# Bacteroides thetaiotaomicron BT_4038 SusD homolog

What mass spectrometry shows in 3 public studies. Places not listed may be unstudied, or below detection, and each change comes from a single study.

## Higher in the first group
mucin vs glucose as sole carbon source — Bacteroides thetaiotaomicron VPI-5482 cultures in minimal medium — quantified only in Mucin (n=3)
rokA (glucokinase) deletion vs wild type — whole cells of Bacteroides thetaiotaomicron VPI-5482 — 1.9-fold (n=5)
ppGpp0 in rokA deletion vs rokA deletion alone — whole cells of Bacteroides thetaiotaomicron VPI-5482 — 2-fold (n=5)

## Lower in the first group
glucose-6-phosphate dehydrogenase (BT1221) deletion vs wild type — outer membrane vesicles from cultures of Bacteroides thetaiotaomicron VPI-5482 — 3.6-fold (n=5)